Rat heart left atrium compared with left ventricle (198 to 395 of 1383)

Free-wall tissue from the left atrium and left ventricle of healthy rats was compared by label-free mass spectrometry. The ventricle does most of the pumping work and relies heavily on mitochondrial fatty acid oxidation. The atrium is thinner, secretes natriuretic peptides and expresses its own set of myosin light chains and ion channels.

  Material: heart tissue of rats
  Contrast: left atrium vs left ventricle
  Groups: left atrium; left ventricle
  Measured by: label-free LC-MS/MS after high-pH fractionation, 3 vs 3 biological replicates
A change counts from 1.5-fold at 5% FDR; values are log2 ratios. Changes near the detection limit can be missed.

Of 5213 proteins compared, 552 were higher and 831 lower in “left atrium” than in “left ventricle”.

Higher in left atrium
gene_name,protein,log2_ratio
Cd55,Cd55 molecule,+2.0
Kcnj5,G protein-activated inward rectifier potassium channel 4,+1.9
Rcbtb2,RCC1 and BTB domain-containing protein 2,+1.9
Atp2a1,"ATPase, Ca++ transporting, cardiac muscle, fast twitch 1",+1.9
Hmgcs2,"Hydroxymethylglutaryl-CoA synthase, mitochondrial",+1.9
Aplp2,amyloid beta (A4) precursor-like protein 2,+1.9
Olfml1,olfactomedin-like 1,+1.9
GLUT3,"solute carrier family 2 (facilitated glucose transporter), member 3",+1.8
Setd7,SET domain containing (lysine methyltransferase) 7,+1.8
Cntnap1,Contactin-associated protein 1,+1.8
Sgce,"sarcoglycan, epsilon",+1.8
Ptgs1,prostaglandin-endoperoxide synthase 1,+1.8
Epb41l3,erythrocyte membrane protein band 4.1-like 3,+1.8
Igfbp3,insulin-like growth factor binding protein 3,+1.8
Gca,grancalcin,+1.8
Fbn1,fibrillin 1,+1.8
Tpd52l1,tumor protein D52-like 1,+1.8
Pkp4,plakophilin 4,+1.8
Qsox1,Sulfhydryl oxidase 1,+1.7
Cpd,carboxypeptidase D,+1.7
Abcb9,ABC-type oligopeptide transporter ABCB9,+1.7
Ptpn9,Tyrosine-protein phosphatase non-receptor type 9,+1.7
Baz1b,"bromodomain adjacent to zinc finger domain, 1B",+1.7
rMCP-1,mast cell protease 1-like 1,+1.7
Cacna2d2,"calcium channel, voltage-dependent, alpha 2/delta subunit 2",+1.7
Vcan,versican,+1.7
Rpl3,ribosomal protein L3,+1.7
Arfgef1,ADP-ribosylation factor guanine nucleotide-exchange factor 1(brefeldin A-inhibited),+1.7
Gap43,Neuromodulin,+1.7
Rgs6,regulator of G-protein signaling 6,+1.7
Fbln1,fibulin 1,+1.7
Ece1,endothelin converting enzyme 1,+1.7
Man2a2,"mannosidase, alpha, class 2A, member 2",+1.7
Ncdn,Neurochondrin,+1.7
Arhgef17,Rho guanine nucleotide exchange factor (GEF) 17,+1.6
L1cam,L1 cell adhesion molecule,+1.6
Nucb2,nucleobindin 2,+1.6
Col6a2,"collagen, type VI, alpha 2",+1.6
Gnai3,"guanine nucleotide binding protein (G protein), alpha inhibiting activity polypeptide 3",+1.6
Top2a,topoisomerase (DNA) II alpha,+1.6
Syt1,Synaptotagmin-1,+1.6
Ikbip,Inhibitor of nuclear factor kappa-B kinase-interacting protein,+1.6
Cyp2t1,"cytochrome P450, family 2, subfamily t, polypeptide 1",+1.6
Atp8a1,"ATPase, aminophospholipid transporter (APLT), class I, type 8A, member 1",+1.6
Col6a3,"collagen, type VI, alpha 3",+1.5
Prelp,Prolargin,+1.5
Col6a1,"collagen, type VI, alpha 1",+1.5
Syn2,synapsin II,+1.5
Ppp1r1a,Protein phosphatase 1 regulatory subunit 1A,+1.5
Dnm1,dynamin 1,+1.5
Fbln2,fibulin 2,+1.5
Tes,testis derived transcript,+1.5
Slc3a2,"solute carrier family 3 (amino acid transporter heavy chain), member 2",+1.5
Rabgap1l,RAB GTPase activating protein 1-like,+1.5
Fcer1g,"Fc fragment of IgE, high affinity I, receptor for",+1.5
Rbp1,Retinol-binding protein 1,+1.5
Col1a1,Collagen alpha-1(I) chain,+1.5
Armcx3,Armadillo repeat-containing X-linked protein 3,+1.5
Rpa1,replication protein A1,+1.5
C1qa,Complement C1q subcomponent subunit A,+1.5
Eng,endoglin,+1.5
Itgb2,"integrin, beta 2",+1.4
Fam114a1,"family with sequence similarity 114, member A1",+1.4
Chl1,cell adhesion molecule L1-like,+1.4
Col6a6,"collagen, type VI, alpha 6",+1.4
Dusp27,dual specificity phosphatase 27 (putative),+1.4
Synpo2l,synaptopodin 2-like,+1.4
Ctnna3,"catenin (cadherin associated protein), alpha 3",+1.4
Eef1a1,Elongation factor 1-alpha 1,+1.4
C7,complement component 7,+1.4
Ctsh,Pro-cathepsin H,+1.4
Trove2,"TROVE domain family, member 2",+1.4
Marveld1,MARVEL (membrane-associating) domain containing 1,+1.4
Dpysl2,Dihydropyrimidinase-related protein 2,+1.4
Actn1,"actinin, alpha 1",+1.4
Saas,proprotein convertase subtilisin/kexin type 1 inhibitor,+1.4
Wdr6,tRNA (34-2'-O)-methyltransferase regulator WDR6,+1.4
Vim,vimentin,+1.4
Dcxr,dicarbonyl L-xylulose reductase,+1.4
Itm2c,Integral membrane protein 2C,+1.4
Aif1l,allograft inflammatory factor 1-like,+1.4
Me2,"malic enzyme 2, NAD(+)-dependent, mitochondrial",+1.4
Ace,Angiotensin-converting enzyme,+1.4
Rpa2,Replication protein A 32 kDa subunit,+1.4
Aldh1a1,"aldehyde dehydrogenase 1 family, member A1",+1.4
Sncg,"synuclein, gamma",+1.4
Tbc1d23,"TBC1 domain family, member 23",+1.4
Aoc3,"proteasome (prosome, macropain) activator subunit 3",+1.4
Pfkp,"ATP-dependent 6-phosphofructokinase, platelet type",+1.3
Arhgap1,Rho GTPase activating protein 1,+1.3
Ankrd50,ankyrin repeat domain 50,+1.3
Palld,"palladin, cytoskeletal associated protein",+1.3
Prkca,Protein kinase C alpha type,+1.3
Pnn,"pinin, desmosome associated protein",+1.3
Col14a1,"collagen, type XIV, alpha 1",+1.3
Ptgfrn,prostaglandin F2 receptor inhibitor,+1.3
Cd44,Cd44 molecule,+1.3
Snx7,sorting nexin 7,+1.3
Palm2,paralemmin 2,+1.3

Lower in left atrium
gene_name,protein,log2_ratio
Tmem143,transmembrane protein 143,-2.0
Ndufb3,NADH dehydrogenase (ubiquinone) 1 beta subcomplex 3-like,-2.0
Usp48,ubiquitin carboxyl-terminal hydrolase 48-like,-2.0
Mocs2,molybdenum cofactor synthesis 2,-2.0
Ndufv2,"NADH dehydrogenase [ubiquinone] flavoprotein 2, mitochondrial",-2.0
Slc25a20,"solute carrier family 25 (carnitine/acylcarnitine translocase), member 20",-2.0
Ndufab1,"similar to Acyl carrier protein, mitochondrial precursor (ACP) (NADH-ubiquinone oxidoreductase 9.6 kDa subunit) (CI-SDAP)",-2.0
Chchd3,coiled-coil-helix-coiled-coil-helix domain containing 3,-2.0
Slc4a3,"solute carrier family 4 (anion exchanger), member 3",-2.0
Maoa,monoamine oxidase A,-1.9
Pxmp2,peroxisomal membrane protein 2,-1.9
Ndufaf3,NADH dehydrogenase [ubiquinone] 1 alpha subcomplex assembly factor 3,-1.9
Cpt2,carnitine palmitoyltransferase 2,-1.9
Samm50,Sorting and assembly machinery component 50 homolog,-1.9
Fabp3,"Fatty acid-binding protein, heart",-1.9
Mrpl32,mitochondrial ribosomal protein L32,-1.9
Mrpl55,mitochondrial ribosomal protein L55,-1.9
Thbd,thrombomodulin,-1.9
Smurf1,SMAD specific E3 ubiquitin protein ligase 1,-1.9
Sco2,SCO cytochrome oxidase deficient homolog 2 (yeast),-1.9
Higd2a,"HIG1 hypoxia inducible domain family, member 2A",-1.9
Coa3,cytochrome C oxidase assembly factor 3,-1.9
Coq5,"2-methoxy-6-polyprenyl-1,4-benzoquinol methylase, mitochondrial",-1.9
ENSRNOG00000020602,"NADH dehydrogenase (ubiquinone) 1 alpha subcomplex, 13",-1.9
Ndufa6,"NADH dehydrogenase (ubiquinone) 1 alpha subcomplex, 6 (B14)",-1.9
Acot1,acyl-CoA thioesterase 1,-1.9
Kcnj11,ATP-sensitive inward rectifier potassium channel 11,-1.9
Ak4,adenylate kinase 4,-1.9
Timm17a,translocase of inner mitochondrial membrane 17 homolog A (yeast),-1.9
Trub2,TruB pseudouridine (psi) synthase family member 2,-1.9
Ndufa10,NADH dehydrogenase (ubiquinone) 1 alpha subcomplex 10,-1.9
Nudt13,nudix (nucleoside diphosphate linked moiety X)-type motif 13,-1.8
Pam16,presequence translocase-associated motor 16 homolog (S. cerevisiae),-1.8
Pdp2,"[Pyruvate dehydrogenase [acetyl-transferring]]-phosphatase 2, mitochondrial",-1.8
Vwa8,von Willebrand factor A domain containing 8,-1.8
Ndufa9,"NADH dehydrogenase (ubiquinone) 1 alpha subcomplex, 9",-1.8
Rgma,repulsive guidance molecule family member A,-1.8
Mrpl53,mitochondrial ribosomal protein L53,-1.8
Cyth1,Cytohesin-1,-1.8
Ccdc51,coiled-coil domain containing 51,-1.8
Ndufa7,"NADH dehydrogenase (ubiquinone) 1 alpha subcomplex, 7",-1.8
Uqcrb,ubiquinol-cytochrome c reductase binding protein,-1.8
Me3,"malic enzyme 3, NADP(+)-dependent, mitochondrial",-1.8
Gpd1,glycerol-3-phosphate dehydrogenase 1 (soluble),-1.8
Rtn4ip1,reticulon 4 interacting protein 1,-1.8
Acadvl,"acyl-CoA dehydrogenase, very long chain",-1.8
Htra2,HtrA serine peptidase 2,-1.8
Alas1,"aminolevulinate, delta-, synthase 1",-1.8
Pdk1,"pyruvate dehydrogenase kinase, isozyme 1",-1.8
Slc38a3,Sodium-coupled neutral amino acid transporter 3,-1.8
Uqcrc2,"Cytochrome b-c1 complex subunit 2, mitochondrial",-1.8
Slc27a1,"solute carrier family 27 (fatty acid transporter), member 1",-1.8
Ndufa8,"NADH dehydrogenase (ubiquinone) 1 alpha subcomplex, 8",-1.8
Aldh5a1,"aldehyde dehydrogenase 5 family, member A1",-1.8
Atp5mpl,"ATP synthase subunit ATP5MPL, mitochondrial",-1.8
Ndufs4,"NADH dehydrogenase [ubiquinone] iron-sulfur protein 4, mitochondrial",-1.8
Uqcrfs1,"Cytochrome b-c1 complex subunit Rieske, mitochondrial",-1.8
Eci1,enoyl-CoA delta isomerase 1,-1.8
Idh1,"isocitrate dehydrogenase 1 (NADP+), soluble",-1.7
Fdx1,ferredoxin 1,-1.7
Ndufs8,NADH dehydrogenase (ubiquinone) Fe-S protein 8,-1.7
Cox5a,"cytochrome c oxidase, subunit Va",-1.7
Hmgcl,3-hydroxymethyl-3-methylglutaryl-CoA lyase,-1.7
Ech1,"enoyl CoA hydratase 1, peroxisomal",-1.7
Dhrs4,Dehydrogenase/reductase SDR family member 4,-1.7
Sdr39u1,"short chain dehydrogenase/reductase family 39U, member 1",-1.7
Mterf2,MTERF domain containing 3,-1.7
Ptges2,prostaglandin E synthase 2,-1.7
Tmem120a,transmembrane protein 120A,-1.7
Coq9,coenzyme Q9,-1.7
Ndrg2,NDRG family member 2,-1.7
Bckdha,"branched chain ketoacid dehydrogenase E1, alpha polypeptide",-1.7
Uqcrh,ubiquinol-cytochrome c reductase hinge protein,-1.7
Pecr,peroxisomal trans-2-enoyl-CoA reductase,-1.7
Ndufs3,NADH dehydrogenase (ubiquinone) Fe-S protein 3,-1.7
Nnt,nicotinamide nucleotide transhydrogenase,-1.7
Cd36,CD36 molecule (thrombospondin receptor),-1.7
Tomm40,translocase of outer mitochondrial membrane 40 homolog (yeast),-1.7
Coq2,coenzyme Q2 4-hydroxybenzoate polyprenyltransferase,-1.7
ENSRNOG00000040303,"CCAAT/enhancer binding protein (C/EBP), zeta, opposite strand",-1.7
Mief2,mitochondrial elongation factor 2,-1.7
Ttc19,"Tetratricopeptide repeat protein 19, mitochondrial",-1.7
Cox10,"similar to COX10 homolog, cytochrome c oxidase assembly protein, heme A: farnesyltransferase",-1.7
Mlycd,"Malonyl-CoA decarboxylase, mitochondrial",-1.7
Echs1,"Enoyl-CoA hydratase, mitochondrial",-1.7
Acsf2,"Medium-chain acyl-CoA ligase ACSF2, mitochondrial",-1.7
Etfdh,electron-transferring-flavoprotein dehydrogenase,-1.7
Dhrs7c,Dehydrogenase/reductase SDR family member 7C,-1.7
Sdhaf3,"Succinate dehydrogenase assembly factor 3, mitochondrial",-1.7
Dnajc28,"DnaJ (Hsp40) homolog, subfamily C, member 28",-1.7
Yars2,tyrosyl-tRNA synthetase 2 (mitochondrial),-1.7
Ndufs2,"NADH dehydrogenase [ubiquinone] iron-sulfur protein 2, mitochondrial",-1.7
Ndufv1,NADH dehydrogenase (ubiquinone) flavoprotein 1,-1.7
Susd2,sushi domain containing 2,-1.7
Timm44,translocase of inner mitochondrial membrane 44 homolog (yeast),-1.7
Tmem65,transmembrane protein 65,-1.7
Ptdss2,Phosphatidylserine synthase 2,-1.7
Pcyt2,"phosphate cytidylyltransferase 2, ethanolamine",-1.7
Ndufs7,NADH dehydrogenase (ubiquinone) Fe-S protein 7,-1.7